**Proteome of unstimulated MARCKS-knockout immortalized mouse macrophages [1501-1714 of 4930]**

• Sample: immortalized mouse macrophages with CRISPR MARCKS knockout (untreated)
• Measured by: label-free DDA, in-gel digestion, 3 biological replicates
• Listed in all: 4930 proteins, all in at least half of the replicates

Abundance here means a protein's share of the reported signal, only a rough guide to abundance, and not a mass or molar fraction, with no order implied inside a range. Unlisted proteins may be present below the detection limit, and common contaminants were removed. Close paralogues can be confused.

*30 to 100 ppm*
Abcd2 (ATP-binding cassette sub-family D member 2); Abcd3 (ATP-binding cassette sub-family D member 3); Acot13 (Acyl-coenzyme A thioesterase 13); Acot9 (Acyl-coenzyme A thioesterase 9, mitochondrial); Adi1 (Acireductone dioxygenase); Adrm1 (Proteasomal ubiquitin receptor ADRM1); Adss1 (Adenylosuccinate synthetase isozyme 1); Afg2a (ATPase family gene 2 protein homolog A); Aifm2 (Ferroptosis suppressor protein 1); Aim2 (Interferon-inducible protein AIM2); Ak3 (GTP:AMP phosphotransferase AK3, mitochondrial); Akt1 (RAC-alpha serine/threonine-protein kinase); Alg3 (Dol-P-Man:Man(5)GlcNAc(2)-PP-Dol alpha-1,3-mannosyltransferase); Anxa11 (Annexin A11); Ap2s1 (AP-2 complex subunit sigma); Ap3m1 (AP-3 complex subunit mu-1); Aqr (RNA helicase aquarius); Arl6ip5 (PRA1 family protein 3); Atl3 (Atlastin-3); Atp6v1f (V-type proton ATPase subunit F); Atp6v1g1 (V-type proton ATPase subunit G 1); Aup1 (Lipid droplet-regulating VLDL assembly factor AUP1); Bag2 (BAG family molecular chaperone regulator 2); Bak1 (Bcl-2 homologous antagonist/killer); Bcap31 (B-cell receptor-associated protein 31); Bclaf1 (Bcl-2-associated transcription factor 1).
Birc6 (Dual E2 ubiquitin-conjugating enzyme/E3 ubiquitin-protein ligase BIRC6); Bsg (Basigin); Bub1b (Mitotic checkpoint serine/threonine-protein kinase BUB1 beta); Cbl (E3 ubiquitin-protein ligase CBL); Ccar2 (Cell cycle and apoptosis regulator protein 2); Cdc23 (Cell division cycle protein 23 homolog); Cdk4 (Cyclin-dependent kinase 4); Cip2a (Protein CIP2A); Clcc1 (Chloride channel CLIC-like protein 1); Cltb (Clathrin light chain B); Coasy (Bifunctional coenzyme A synthase); Commd9 (COMM domain-containing protein 9); Comt (Catechol O-methyltransferase); Copg2 (Coatomer subunit gamma-2); Cops3 (COP9 signalosome complex subunit 3); Copz1 (Coatomer subunit zeta-1); Cpne3 (Copine-3); Cpsf1 (Cleavage and polyadenylation specificity factor subunit 1); Cpsf6 (Cleavage and polyadenylation specificity factor subunit 6); Csnk1a1 (Casein kinase I isoform alpha); Csnk2a2 (Casein kinase II subunit alpha'); Cstf2 (Cleavage stimulation factor subunit 2); Cstf3 (Cleavage stimulation factor subunit 3); Ctbp2 (C-terminal-binding protein 2); Ctsf (Cathepsin F); Cyb5r1 (NADH-cytochrome b5 reductase 1).
Cyba (Cytochrome b-245 light chain); Dbnl (Drebrin-like protein); Ddi2 (Protein DDI1 homolog 2); Ddx10 (Probable ATP-dependent RNA helicase DDX10); Ddx41 (Probable ATP-dependent RNA helicase DDX41); Deptor (DEP domain-containing mTOR-interacting protein); Dhrs7b (Dehydrogenase/reductase SDR family member 7B); Dnajc8 (DnaJ homolog subfamily C member 8); Dock10 (Dedicator of cytokinesis protein 10); Dusp3 (Dual specificity protein phosphatase 3); Dync1i2 (Cytoplasmic dynein 1 intermediate chain 2); Dynll2 (Dynein light chain 2, cytoplasmic); Eif2b4 (Translation initiation factor eIF2B subunit delta); Eif2b5 (Translation initiation factor eIF2B subunit epsilon); Elp4 (Elongator complex protein 4); Elp6 (Elongator complex protein 6); Emc3 (ER membrane protein complex subunit 3); Eno3 (Beta-enolase); Epb41 (Protein 4.1); Erlin2 (Erlin-2); Esyt1 (Extended synaptotagmin-1); Ewsr1 (RNA-binding protein EWS); Fam98b (Protein FAM98B); Fcer1g (High affinity immunoglobulin epsilon receptor subunit gamma); Fcho2 (F-BAR domain only protein 2); Fkbp2 (Peptidyl-prolyl cis-trans isomerase FKBP2).
Flad1 (FAD synthase); Foxred1 (FAD-dependent oxidoreductase domain-containing protein 1); Galk2 (N-acetylgalactosamine kinase); Gar1 (H/ACA ribonucleoprotein complex subunit 1); Gclc (Glutamate--cysteine ligase catalytic subunit); Gdpd1 (Lysophospholipase D GDPD1); Gemin5 (Gem-associated protein 5); Gnl2 (Nucleolar GTP-binding protein 2); Grhpr (Glyoxylate reductase/hydroxypyruvate reductase); Grwd1 (Glutamate-rich WD repeat-containing protein 1); Gtf2e2 (General transcription factor IIE subunit 2); Gtf2f2 (General transcription factor IIF subunit 2); Gtpbp1 (GTP-binding protein 1); Hibadh (3-hydroxyisobutyrate dehydrogenase, mitochondrial); Hm13 (Signal peptide peptidase); Hmox2 (Heme oxygenase 2); Hnrnpul1 (Heterogeneous nuclear ribonucleoprotein U-like protein 1); Igbp1 (Immunoglobulin-binding protein 1); Inf2 (Inverted formin-2); Ints3 (Integrator complex subunit 3); Itga5 (Integrin alpha-5); Kif11 (Kinesin-like protein KIF11); Kifbp (KIF-binding protein); Lamtor1 (Ragulator complex protein LAMTOR1); Lgmn (Legumain); Lrrc47 (Leucine-rich repeat-containing protein 47).
Luc7l2 (Putative RNA-binding protein Luc7-like 2); Mapk3 (Mitogen-activated protein kinase 3); Mcts1 (Malignant T-cell-amplified sequence 1); Mecr (Enoyl-[acyl-carrier-protein] reductase, mitochondrial); Mlec (Malectin); Mrpl46 (Large ribosomal subunit protein mL46); Mrps23 (Small ribosomal subunit protein mS23); Mrps34 (Small ribosomal subunit protein mS34); Myadm (Myeloid-associated differentiation marker); Mydgf (Myeloid-derived growth factor); Myef2 (Myelin expression factor 2); Myo1g (Unconventional myosin-Ig); Ndrg1 (Protein NDRG1); Ndufb10 (NADH dehydrogenase [ubiquinone] 1 beta subcomplex subunit 10); Nit2 (Omega-amidase NIT2); Nln (Neurolysin, mitochondrial); Noc3l (Nucleolar complex protein 3 homolog); Nop16 (Nucleolar protein 16); Npm3 (Nucleoplasmin-3); Nup188 (Nucleoporin NUP188); Nup214 (Nuclear pore complex protein Nup214); Nxf1 (Nuclear RNA export factor 1); Os9 (Protein OS-9); Osgep (tRNA N6-adenosine threonylcarbamoyltransferase); Pak1ip1 (p21-activated protein kinase-interacting protein 1); Pald1 (Paladin).
Parp9 (Protein mono-ADP-ribosyltransferase PARP9); Pc (Pyruvate carboxylase, mitochondrial); Pdcd10 (Programmed cell death protein 10); Pgam5 (Serine/threonine-protein phosphatase PGAM5, mitochondrial); Pgs1 (CDP-diacylglycerol--glycerol-3-phosphate 3-phosphatidyltransferase, mitochondrial); Plin3 (Perilipin-3); Plpbp (Pyridoxal phosphate homeostasis protein); Pnpt1 (Polyribonucleotide nucleotidyltransferase 1, mitochondrial); Polr3f (DNA-directed RNA polymerase III subunit RPC6); Ppp1cb (Serine/threonine-protein phosphatase PP1-beta catalytic subunit); Ppp1r10 (Serine/threonine-protein phosphatase 1 regulatory subunit 10); Ppp2r5a (Serine/threonine-protein phosphatase 2A 56 kDa regulatory subunit alpha isoform); Ppp6r3 (Serine/threonine-protein phosphatase 6 regulatory subunit 3); Prkar2a (cAMP-dependent protein kinase type II-alpha regulatory subunit); Prkci (Protein kinase C iota type); Prpf4 (U4/U6 small nuclear ribonucleoprotein Prp4); Prpf40a (Pre-mRNA-processing factor 40 homolog A); Psap (Prosaposin); Ptpn11 (Tyrosine-protein phosphatase non-receptor type 11); Pus1 (Pseudouridylate synthase 1 homolog); Pycr3 (Pyrroline-5-carboxylate reductase 3); Rab21 (Ras-related protein Rab-21); Rabl3 (Rab-like protein 3); Rac1 (Ras-related C3 botulinum toxin substrate 1); Rap2c (Ras-related protein Rap-2c); Rbm17 (Splicing factor 45).
Rbm19 (Probable RNA-binding protein 19); Rfc2 (Replication factor C subunit 2); Rfc5 (Replication factor C subunit 5); Rpl29 (Large ribosomal subunit protein eL29); Rps29 (Small ribosomal subunit protein uS14); Rrp9 (U3 small nucleolar RNA-interacting protein 2); Rrs1 (Ribosome biogenesis regulatory protein homolog); RtcA (RNA 3'-terminal phosphate cyclase); Rufy1 (RUN and FYVE domain-containing protein 1); Safb2 (Scaffold attachment factor B2); Sbno1 (Protein strawberry notch homolog 1); Sdhc (Succinate dehydrogenase cytochrome b560 subunit, mitochondrial); Sephs1 (Selenide, water dikinase 1); Sf3b4 (Splicing factor 3B subunit 4); Sh3bgrl (Adapter Sh3bgrl); Sh3bp1 (SH3 domain-binding protein 1); Sh3glb1 (Endophilin-B1); Skp1 (S-phase kinase-associated protein 1); Slc16a3 (Monocarboxylate transporter 4); Slc25a22 (Mitochondrial glutamate carrier 1); Slc38a1 (Sodium-coupled neutral amino acid symporter 1); Smpdl3b (Acid sphingomyelinase-like phosphodiesterase 3b); Snrpg (Small nuclear ribonucleoprotein G); Snx12 (Sorting nexin-12); Sri (Sorcin); Stag2 (Cohesin subunit SA-2).
Stat6 (Signal transducer and transcription activator 6); Steap3 (Metalloreductase STEAP3); Stk24 (Serine/threonine-protein kinase 24); Stk38 (Serine/threonine-protein kinase 38); Strip1 (Striatin-interacting protein 1); Sumo2 (Small ubiquitin-related modifier 2); Tapbp (Tapasin); Tbl3 (Transducin beta-like protein 3); Tcf25 (Ribosome quality control complex subunit TCF25); Thoc1 (THO complex subunit 1); Tlr2 (Toll-like receptor 2); Tmem33 (Transmembrane protein 33); Tomm22 (Mitochondrial import receptor subunit TOM22 homolog); Tpm4 (Tropomyosin alpha-4 chain); Trim25 (E3 ubiquitin/ISG15 ligase TRIM25); Trim32 (E3 ubiquitin-protein ligase TRIM32); U2af1 (Splicing factor U2AF 35 kDa subunit); Ube3a (Ubiquitin-protein ligase E3A); Ubxn1 (UBX domain-containing protein 1); Uqcrq (Cytochrome b-c1 complex subunit 8); Usp39 (Ubiquitin carboxyl-terminal hydrolase 39); Utp18 (U3 small nucleolar RNA-associated protein 18 homolog); Vipas39 (Spermatogenesis-defective protein 39 homolog); Vps16 (Vacuolar protein sorting-associated protein 16 homolog); Vps18 (Vacuolar protein sorting-associated protein 18 homolog); Vps41 (Vacuolar protein sorting-associated protein 41 homolog).
Wdr3 (WD repeat-containing protein 3); Wdr91 (WD repeat-containing protein 91); Wipf1 (WAS/WASL-interacting protein family member 1); Xpo6 (Exportin-6); Yars2 (Tyrosine--tRNA ligase, mitochondrial); Zdhhc13 (Palmitoyltransferase ZDHHC13).